Oxidation resistance protein 1 (OXR1), Homo sapiens (entries 1 to 268 of 536)

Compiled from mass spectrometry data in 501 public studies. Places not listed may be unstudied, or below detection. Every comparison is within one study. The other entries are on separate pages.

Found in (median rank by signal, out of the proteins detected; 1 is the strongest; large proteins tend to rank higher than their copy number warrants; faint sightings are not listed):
  dorsolateral prefrontal cortex: #130 of 2800 (1 study)
  motor cortex: #190 of 3000 (1 study)
  KMS-34 cells: #240 of 4700 (1 study)
  cerebral cortex: #300 of 5500 (5 studies, 260 to 630)
  frontal cortex: #260 of 3500 (6 studies, 190 to 410)
  prefrontal cortex: #220 of 1600 (3 studies, 200 to 290)
  entorhinal cortex: #440 of 4800 (1 study)
  perirhinal cortex: #460 of 4900 (1 study)
  CA1 region of hippocampus: #500 of 5300 (1 study)
  parietal cortex: #430 of 3700 (1 study)
  temporal lobe: #460 of 3800 (1 study)
  hippocampus: #490 of 4100 (4 studies, 420 to 910)
  premotor cortex: #510 of 3700 (1 study)
  brain: #580 of 4700 (5 studies, 320 to 2000)
  temporal cortex: #590 of 4800 (2 studies, 570 to 610)
  sensorimotor cortex: #500 of 3200 (1 study)
  SW480 and SW620 cells: #550 of 3700 (1 study)
  middle temporal gyrus: #530 of 3200 (1 study)
  SW48 cells: #570 of 3400 (1 study)
  LS1034 cells: #870 of 7900 (1 study)
  white matter: #530 of 2600 (5 studies, 200 to 1100)
  NCI-H929 cells: #1000 of 8500 (1 study)
  occipital cortex: #690 of 3800 (1 study)
  JJN-3 cells: #1000 of 8400 (1 study)
  cerebellum: #690 of 3700 (5 studies, 550 to 1600)
  SW480 cells: #950 of 6900 (7 studies, 610 to 3000)
  THP-1 macrophages (Homo sapiens with Vaccinia virus): #1000 of 7200 (1 study)
  blood serum: #460 of 1300 (1 study)
  meninges: #710 of 2400 (1 study)
  MCF7 and T47D cells: #1200 of 7400 (1 study)
  testis: #1100 of 5700 (1 study)
  substantia nigra: #1100 of 5000 (2 studies, 940 to 1200)
  cultured breast cell line: #1300 of 6900 (1 study)
  mammary xenograft tumor (Homo sapiens with Mus musculus): #1400 of 8100 (1 study)
  anterior lens capsule: #1200 of 5500 (1 study)
  amygdala: #670 of 1700 (1 study)
  bone marrow plasma cells: #1200 of 4900 (2 studies, 1000 to 1300)
  cerebellar cortex: #700 of 1500 (1 study)
  blood platelets: #1100 of 3700 (2 studies, 600 to 1700)
  hippocampal graft (Homo sapiens with Mus musculus): #1700 of 7600 (1 study)
  medulla oblongata: #1100 of 2900 (1 study)
  KBM-7 cells: #1700 of 7500 (1 study)
  germinal vesicle oocytes: #1600 of 6000 (1 study)
  olfactory bulb: #1100 of 3000 (2 studies, 690 to 1600)
  adrenal gland: #1600 of 6300 (3 studies, 1200 to 1800)
  fibroblasts (Homo sapiens with Murine respirovirus): #1800 of 7300 (1 study)
  glioblastoma tumor: #1200 of 3100 (1 study)
  osteoblasts: #1800 of 7100 (1 study)
  LM2 cells: #1900 of 7400 (1 study)
  synovial membrane: #1900 of 7000 (1 study)
  KG-1a cells: #1800 of 6000 (1 study)
  LP-1 cells: #2100 of 8100 (1 study)
  BT-549 cells: #1900 of 7000 (3 studies, 1800 to 2000)
  HFFF-TERT fibroblasts (Homo sapiens with Human betaherpesvirus 5): #2100 of 7800 (1 study)
  Purkinje cells: #1400 of 3400 (1 study)
  SW1463 cells: #2200 of 8600 (1 study)
  MEL202 R625G-DEG cells: #2100 of 7900 (1 study)
  mesangial cells: #2000 of 6800 (1 study)
  brainstem: #1600 of 4000 (1 study)
  mammary epithelial and breast cancer cell lines: #1700 of 4300 (1 study)
  nasal mucosa: #1600 of 4000 (1 study)
  KG-1 cells: #2000 of 6000 (1 study)
  HFFF-TERT fibroblasts (Homo sapiens with human cytomegalovirus): #2000 of 5800 (1 study)
  OCI-AML5 cells: #2000 of 5900 (1 study)
  platelets: #1600 of 3500 (3 studies, 1300 to 1900)
  HaCaT cells (Homo sapiens with Human alphaherpesvirus 1): #2000 of 5800 (1 study)
  HFFF-TERT fibroblasts: #2200 of 6900 (2 studies, 1500 to 2900)
  OPM-2 cells: #2400 of 8100 (1 study)
  T47D cells: #2000 of 5900 (3 studies, 1400 to 3100)
  tumor: #2100 of 6200 (1 study)
  monocytes: #1700 of 3900 (1 study)
  MRC-5 cells: #2100 of 5900 (1 study)
  2-cell embryo: #2100 of 6100 (1 study)
  kidney tubulointerstitium: #2300 of 6800 (1 study)
  synovial fibroblasts: #2200 of 6000 (1 study)
  LGG275 astrocytoma cells: #2100 of 5300 (1 study)
  HPAC cells: #2200 of 6100 (1 study)
  MRC-5 cells (Homo sapiens with Simian adenovirus Y25 with Severe acute respiratory syndrome coronavirus 2): #2200 of 5900 (1 study)
  UPMM2 cells: #1600 of 3000 (1 study)
  retinal pigment epithelium: #2400 of 7100 (1 study)
  neutrophils: #1600 of 3200 (3 studies, 1500 to 2200)
  metastatic pancreatic ductal adenocarcinoma tumor: #2400 of 7000 (1 study)
  SW620 cells: #2400 of 6700 (4 studies, 940 to 3400)
  THP-1 macrophages: #2100 of 5100 (4 studies, 900 to 3700)
  HFFF-TERT fibroblasts (Homo sapiens with Vaccinia virus): #2500 of 6900 (2 studies, 1700 to 3200)
  SEM cells: #2700 of 8100 (1 study)
  mesenchymal stem cells: #2500 of 6900 (2 studies, 2000 to 2900)
  nasal epithelium ALI culture: #2000 of 4300 (1 study)
  myotubes: #2100 of 4800 (1 study)
  lung: #2100 of 4700 (3 studies, 1700 to 4100)
  UPMM3 cells: #1700 of 3200 (1 study)
  dentate gyrus: #2100 of 4900 (1 study)
  Panc 10.05 cells: #2300 of 5500 (1 study)
  honeycomb cyst airway: #1800 of 3500 (1 study)
  HFFF2 cells: #2500 of 6700 (1 study)
  RKO cells: #2500 of 6500 (6 studies, 1800 to 3900)
  nasal epithelium ALI culture (Homo sapiens with Severe acute respiratory syndrome coronavirus 2): #2000 of 4300 (1 study)
  fibroblasts (Homo sapiens with human cytomegalovirus): #2500 of 6600 (1 study)
  HCCLM3 cells: #2400 of 5800 (1 study)
  Calu-3 cells (Homo sapiens with Severe acute respiratory syndrome coronavirus 2): #2700 of 7400 (1 study)
  T-REx-293 cells: #2600 of 7100 (2 studies, 2000 to 3300)
  iPSC-derived retinal pigment epithelium: #2700 of 7600 (1 study)
  glioblastoma cells: #2600 of 6800 (4 studies, 930 to 4600)
  OE33 cells: #1900 of 3700 (1 study)
  infrarenal aorta: #1500 of 2300 (1 study)
  osteosarcoma cells: #2700 of 7100 (1 study)
  trigeminal ganglion: #1500 of 2300 (1 study)
  EBC-1 cells: #2700 of 7100 (1 study)
  peripheral blood mononuclear cells: #2600 of 6300 (3 studies, 1900 to 3200)
  prostate cancer organoids: #2700 of 7100 (1 study)
  HFFF2 cells (Homo sapiens with Human betaherpesvirus 5): #2700 of 6800 (1 study)
  blastocyst: #2500 of 5800 (1 study)
  kidney tubular epithelial cells: #3200 of 9200 (1 study)
  bronchoalveolar lavage fluid: #2200 of 4600 (1 study)
  HLE-B3 cells: #2300 of 4600 (1 study)
  blood neutrophils: #2200 of 4200 (4 studies, 1800 to 2500)
  skeletal muscle fibers: #1600 of 2400 (1 study)
  spleen: #1900 of 3200 (1 study)
  esophagus: #2300 of 4700 (2 studies, 1800 to 2800)
  bone marrow mesenchymal stem cells: #2800 of 7100 (1 study)
  high-grade glioma: #2300 of 4600 (1 study)
  MDA-MB-231 cells: #2700 of 6400 (15 studies, middle half 2500 to 3900)
  Flp-In 293 cells: #3000 of 7700 (1 study)
  bone marrow mesenchymal stromal cells: #2600 of 5800 (1 study)
  CD34+ hematopoietic stem/progenitor cells: #2800 of 7000 (1 study)
  KURAMOCHI cells: #2400 of 5100 (1 study)
  Hs 578T cells: #2600 of 5600 (2 studies, 1300 to 3800)
  OCI-AML2 cells: #2700 of 6100 (1 study)
  SCC13 cells: #2300 of 4400 (1 study)
  subcutaneous adipose tissue: #2400 of 4800 (2 studies)
  MOLM-13 cells: #2700 of 5800 (3 studies, 2200 to 3300)
  TT cells: #3200 of 8100 (1 study)
  lung tumor: #2900 of 6600 (3 studies, 2200 to 4700)
  skin fibroblasts: #2900 of 6500 (2 studies, 2000 to 3800)
  ARPE-19 cells: #3300 of 8300 (1 study)
  22Rv1 cells: #2900 of 6600 (2 studies, 2400 to 3500)
  urothelial cells (Homo sapiens with BK polyomavirus): #3100 of 7500 (1 study)
  AsPC-1 cells: #3000 of 6700 (1 study)
  BT-20 cells: #3300 of 8100 (1 study)
  cortical organoids: #2600 of 4900 (3 studies, 1400 to 3400)
  microglia: #3100 of 7200 (1 study)
  HMy2.C1R cells: #3200 of 7700 (1 study)
  NALM-6 cells: #3300 of 8100 (1 study)
  RS4;11 cells: #2800 of 5800 (1 study)
  liver: #2700 of 5300 (7 studies, 2400 to 3500)
  urothelial cells: #3200 of 7500 (1 study)
  endometrium: #2300 of 4000 (1 study)
  bronchial epithelial cells: #2500 of 4600 (2 studies, 2200 to 2800)
  renal proximal tubular epithelial cells: #3200 of 7500 (1 study)
  colon: #2500 of 4600 (4 studies, 2100 to 4300)
  HEL92.1.7 cells: #2900 of 5800 (1 study)
  foreskin fibroblasts: #3200 of 7200 (1 study)
  coronary artery smooth muscle cells: #2300 of 3700 (2 studies)
  teratoma: #2200 of 3400 (1 study)
  myocardium: #2900 of 6000 (1 study)
  MM.1S cells: #3100 of 6800 (5 studies, 1700 to 3300)
  SK-MEL-28 cells: #4000 of 11000 (1 study)
  bronchial epithelial cells (Homo sapiens with Severe acute respiratory syndrome-related coronavirus): #2800 of 5400 (1 study)
  pleura: #2900 of 5500 (1 study)
  THP-1 cells (Homo sapiens with Mycobacterium marinum): #2100 of 3100 (1 study)
  renal proximal tubular epithelial cells (Homo sapiens with BK polyomavirus): #3300 of 7500 (1 study)
  keratinocytes: #2400 of 3800 (1 study)
  kidney cortex: #3000 of 6200 (1 study)
  VCaP cells: #3100 of 6300 (2 studies, 2800 to 3400)
  MCF-7 cells: #3200 of 6600 (17 studies, middle half 1900 to 3400)
  KM12L4a cells: #2900 of 5600 (1 study)
  SKM-1 cells: #3000 of 6000 (1 study)
  KM12 cells: #2600 of 4300 (1 study)
  dermal fibroblasts: #3000 of 5700 (4 studies, 1900 to 3900)
  HL-60 cells: #2400 of 3800 (1 study)
  bronchial epithelial cells (Homo sapiens with Severe acute respiratory syndrome coronavirus 2): #2900 of 5400 (1 study)
  HEK293 Flp-In cells: #3700 of 8400 (1 study)
  iPSC-derived neurons: #3500 of 7500 (4 studies, 1900 to 5500)
  HT-29 cells: #3700 of 8300 (4 studies, 1500 to 5100)
  pancreas: #3200 of 6200 (1 study)
  1321N1 cells: #4200 of 11000 (1 study)
  T24 cells: #3500 of 7700 (2 studies, 2600 to 4500)
  skin organoid epidermis: #3400 of 7100 (1 study)
  LNCaP AI cells: #3300 of 6700 (1 study)
  EOL-1 cells: #3100 of 5900 (1 study)
  MDA-MB-468 cells: #3800 of 8800 (2 studies, 2600 to 5000)
  breast tumor: #2800 of 4900 (3 studies, 2100 to 3400)
  colon mucosa: #2800 of 4600 (2 studies, 2700 to 2800)
  THP-1 cells: #3200 of 6200 (3 studies, 2800 to 3400)
  Ishikawa cells: #3400 of 6800 (1 study)
  giant cell tumor of bone cells: #3400 of 7000 (1 study)
  colorectal cancer organoids: #3300 of 6300 (2 studies, 2500 to 4100)
  iPSC-derived cortical neurons: #3000 of 5500 (2 studies, 1700 to 4400)
  skin: #2800 of 4500 (4 studies, 1700 to 3400)
  LS174T cells: #3200 of 6000 (1 study)
  midbrain organoids: #3300 of 6300 (1 study)
  pericytes (Homo sapiens with Human immunodeficiency virus 1 with Severe acute respiratory syndrome coronavirus 2): #3300 of 6500 (1 study)
  pericytes (Homo sapiens with Severe acute respiratory syndrome coronavirus 2): #3300 of 6500 (1 study)
  DKFZ-BT40 cells: #3100 of 5600 (1 study)
  colon organoids: #2800 of 4500 (2 studies, 1500 to 4100)
  lentoid bodies: #3900 of 8700 (1 study)
  pericytes: #3400 of 6500 (1 study)
  iPSC-derived astrocytes: #3500 of 6900 (2 studies, 2800 to 4200)
  cardiac organoids: #3400 of 6600 (1 study)
  LS180 cells: #4400 of 11000 (1 study)
  cultured cancer cells: #3900 of 8300 (1 study)
  D283 Med cells: #4100 of 9600 (1 study)
  pancreatic tumor: #3800 of 8200 (2 studies, 3300 to 4400)
  Kasumi-1 cells: #3000 of 5000 (2 studies, 2000 to 4100)
  A549 cells: #3800 of 8000 (9 studies, middle half 3600 to 5200)
  left ventricle: #3200 of 5600 (4 studies, 2000 to 4600)
  MFM223 and MDA-MB-231 cells: #3600 of 6900 (1 study)
  Huh7 cells: #4400 of 10000 (2 studies, 4300 to 4500)
  GP2d cells: #3400 of 6200 (1 study)
  urothelial tumoroids: #2700 of 3800 (1 study)
  articular chondrocytes: #3700 of 7200 (1 study)
  luminal progenitor cells: #3300 of 5800 (1 study)
  cerebral organoids: #3700 of 7200 (4 studies, 3100 to 4200)
  embryonic stem cells: #4100 of 9000 (3 studies, 3500 to 4800)
  leukemic stem/progenitor cells: #3800 of 7800 (1 study)
  EGI-1 cells: #3300 of 5800 (1 study)
  OCI-AML3 cells: #3400 of 6000 (1 study)
  placenta barrier model: #3700 of 7000 (1 study)
  MV4-11 cells: #3700 of 7000 (4 studies, 3100 to 3800)
  cultured adipocytes: #3400 of 6000 (1 study)
  right atrium: #3200 of 5200 (2 studies, 3000 to 3400)
  left atrium: #3200 of 5300 (1 study)
  K562 cells: #3700 of 7100 (11 studies, middle half 2500 to 3900)
  DLD-1 cells: #3600 of 6600 (5 studies, 1700 to 5700)
  PC-3 cells: #3800 of 7200 (6 studies, 2500 to 4900)
  HEK293 cells: #3800 of 7200 (22 studies, middle half 3200 to 4400)
  pancreatic stroma: #3300 of 5300 (1 study)
  SET-2 cells: #3400 of 5900 (1 study)
  HaCaT cells: #4100 of 8400 (3 studies, 1900 to 4200)
  HepG2 cells: #3900 of 7400 (14 studies, middle half 3300 to 4600)
  skin tumor: #3600 of 6500 (1 study)
  HEK293T cells: #4000 of 7800 (11 studies, middle half 3100 to 4500)
  Mono-Mac-6 cells: #3500 of 6000 (1 study)
  differentiated neural progenitor cells: #3500 of 5900 (1 study)
  embryoid bodies: #3900 of 7200 (1 study)
  iPSC-derived neuronal cells: #4000 of 7600 (1 study)
  ML-2 cells: #3500 of 5800 (1 study)
  NCI-H1568 cells: #3900 of 7200 (1 study)
  Flp-In T-REx 293 cells: #4200 of 8300 (1 study)
  1BR3-hTERT cells: #4000 of 7400 (1 study)
  sperm: #3800 of 6800 (2 studies, 3100 to 4500)
  ovarian tumor: #4000 of 7300 (3 studies, 2600 to 4500)
  PLB-985 cells: #3600 of 5900 (1 study)
  GSC456 glioblastoma stem cells: #3900 of 7000 (1 study)
  ERα-CALUX cells: #3200 of 4700 (1 study)
  PL-21 cells: #3600 of 5700 (1 study)
  WM239A cells: #4000 of 7200 (1 study)
  DKFZ-BT66 cells: #3600 of 5700 (1 study)
  BJ-5ta cells: #3800 of 6400 (1 study)
  BT-474 cells: #3700 of 6100 (3 studies, 1900 to 4000)
  HAP1 cells: #4100 of 7400 (6 studies, 950 to 5900)
  kidney tubules: #3300 of 5000 (1 study)
  SIG-M5 cells: #3600 of 5800 (1 study)
  iPSC-derived microglia: #3800 of 6500 (1 study)
  U-87 MG cells: #4300 of 7900 (2 studies, 3300 to 5200)
  naive T cells: #3600 of 5400 (1 study)
  thoracic aorta: #4000 of 6800 (1 study)
  A375 cells: #4500 of 8600 (2 studies, 4300 to 4700)
  cervical squamous cell carcinoma cells: #3900 of 6300 (1 study)
  liver spheroids: #3800 of 5900 (1 study)
  iPSC-derived myoblasts: #3700 of 5700 (1 study)
  induced pluripotent stem cells: #4300 of 7800 (5 studies, 3500 to 5700)
  K029A cells: #4000 of 6600 (1 study)
  soleus muscle: #3800 of 5800 (1 study)
  head and neck squamous cell carcinoma tumor: #4700 of 9200 (1 study)
  memory T cells: #3700 of 5500 (1 study)
  breast: #4000 of 6600 (2 studies, 3400 to 4700)
  colorectal tumor: #4500 of 8000 (2 studies, 4100 to 4900)